== Os01g0830000 (ABC transporter subunit-like), Oryza sativa ==

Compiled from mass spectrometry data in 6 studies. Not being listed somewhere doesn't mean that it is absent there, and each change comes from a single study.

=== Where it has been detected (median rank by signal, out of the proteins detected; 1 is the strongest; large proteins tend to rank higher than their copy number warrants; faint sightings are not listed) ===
* seedling [rank 1400 of 4200 (1 study)]
* leaf [rank 2700 of 7700 (4 studies, 470 to 3900)]
* shoot [rank 2400 of 4300 (1 study)]
* shoot (Oryza sativa with Rhizoctonia solani) [rank 2400 of 4300 (1 study)]
* seed [rank 3900 of 6000 (1 study)]